Arabidopsis thaliana NADH dehydrogenase [ubiquinone] 1 alpha subcomplex subunit 6 (At3g12260)

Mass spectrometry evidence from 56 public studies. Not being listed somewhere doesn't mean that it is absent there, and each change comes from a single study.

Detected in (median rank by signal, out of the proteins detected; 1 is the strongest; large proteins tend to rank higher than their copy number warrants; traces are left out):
leaf epidermis [no. 770 of 3700 (1 study)]
leaf epidermis (Arabidopsis thaliana with Fusarium graminearum) [no. 880 of 3600 (1 study)]
cultured cells [no. 1100 of 5100 (2 studies, 880 to 1400)]
root [no. 1100 of 4800 (7 studies, 440 to 4100)]
seed [no. 1100 of 4600 (2 studies, 920 to 1300)]
leaf [no. 1100 of 2900 (8 studies, middle half 1000 to 1300)]
shoot [no. 1500 of 4400 (5 studies, 820 to 3200)]
seedling [no. 1600 of 4000 (19 studies, middle half 1100 to 1900)]
dry seed [no. 1300 of 2800 (1 study)]
rosette [no. 1800 of 4600 (2 studies, 1500 to 2200)]
whole plant [no. 1900 of 4600 (5 studies, 600 to 2400)]
mature pollen [no. 2400 of 3700 (1 study)]

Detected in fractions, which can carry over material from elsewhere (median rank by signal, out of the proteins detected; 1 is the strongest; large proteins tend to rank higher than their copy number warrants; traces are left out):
root, plasma membrane [no. 92 of 4800 (1 study)]
leaf, thylakoid membranes [no. 53 of 1100 (1 study)]
pollen, mitochondria [no. 170 of 880 (1 study)]
cell suspension culture, soluble fraction [no. 980 of 6000 (1 study)]
seed, monosomes [no. 1400 of 5900 (1 study)]
seed, polysomes [no. 1400 of 5300 (1 study)]

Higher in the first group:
48 h vs 26 h after imbibition — seeds of Arabidopsis thaliana Col-0 — 2.4× (n=3)
imbibed (48 h) vs after-ripened seeds, monosomal fraction — seeds of Arabidopsis thaliana accession Cvi-0 — 3.1× (n=3)

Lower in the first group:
ciaf1-1 mutant vs wild type Col-0 — leaves of mature rosette of Arabidopsis thaliana — 1.9× (n=2)
24 h white light vs 0 h (etiolated) — whole seedlings of Arabidopsis thaliana Col-0 grown 3 days in the dark — 1.6× (n=3)
72 h white light vs 0 h (etiolated) — whole seedlings of Arabidopsis thaliana Col-0 grown 3 days in the dark — 2.2× (n=3)
96 h white light vs 0 h (etiolated) — whole seedlings of Arabidopsis thaliana Col-0 grown 3 days in the dark — 1.8× (n=3)
lon1-1 mutant vs wild type Col-0 — 8-day-old dark-grown seedlings of Arabidopsis thaliana — 1.7× (n=3)
light-grown vs dark-grown — Arabidopsis thaliana cell suspension cultures — 1.9× (n=4)

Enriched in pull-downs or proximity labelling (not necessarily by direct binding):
IMTACT affinity-purified vs crude mitochondrial fraction, flower buds — mitochondria from flower buds of Arabidopsis thaliana expressing the IMTACT construct — 2.3× (n=4)
MTF BirA mitochondrial pull-down vs wild-type control pull-down — streptavidin pull-downs of mitochondria from Arabidopsis thaliana root cell cultures — 2× (n=3)
mRACE pull-down of MTF-labelled mitochondria vs wild-type negative control, root cultures — mRACE affinity purifications from Arabidopsis thaliana root cultures — 2.1× (n=3)